## Uncharacterized protein F44B9.2 (F44B9.2), Caenorhabditis elegans [P34423]

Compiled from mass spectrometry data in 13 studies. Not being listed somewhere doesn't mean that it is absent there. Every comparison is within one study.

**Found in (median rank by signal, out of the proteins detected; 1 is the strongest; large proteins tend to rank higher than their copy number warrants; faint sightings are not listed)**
* L4 larva | no. 2000 of 6000 (1 study)
* whole organism | no. 2500 of 4800 (4 studies, 2000 to 3000)
* whole body | no. 2900 of 5200 (5 studies, 2600 to 4300)
* young adult | no. 3300 of 5400 (1 study)

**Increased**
* whole adult C. elegans worms; daf-2(e1370) vs wild type, both at day 15 of adulthood: 2x (n=4)
* whole 4-day-old adult Caenorhabditis elegans EG1285 unc-47p::GFP GABAergic reporter worms; 200 µg/mL silica nanoparticles vs water mock control: 1.6x (n=6)

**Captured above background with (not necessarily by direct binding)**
* antiserum co-immunoprecipitations from lysate of mixed-stage Caenorhabditis elegans worms; Sip1 pull-down vs pre-immune serum control, at 20 °C: quantified only in Sip1 20 °C (n=3)
* antiserum co-immunoprecipitations from lysate of mixed-stage Caenorhabditis elegans worms; Hsp16.2 pull-down vs pre-immune serum control, at 20 °C: quantified only in Hsp16.2 20 °C (n=3)